erg12 (Mevalonate kinase), Schizosaccharomyces pombe

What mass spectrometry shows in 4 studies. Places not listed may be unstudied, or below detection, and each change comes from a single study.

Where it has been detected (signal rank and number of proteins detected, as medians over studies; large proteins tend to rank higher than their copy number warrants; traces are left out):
cultured cells — rank 1600 of 2400 (3 studies, 870 to 1700)

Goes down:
phosphate-free medium for 8 h vs before starvation, in Schizosaccharomyces pombe whole-cell lysates: 1.6×
phosphate-free medium for 12 h vs before starvation, in Schizosaccharomyces pombe whole-cell lysates: 2.2×
phosphate-free medium for 24 h vs before starvation, in Schizosaccharomyces pombe whole-cell lysates: 4.2×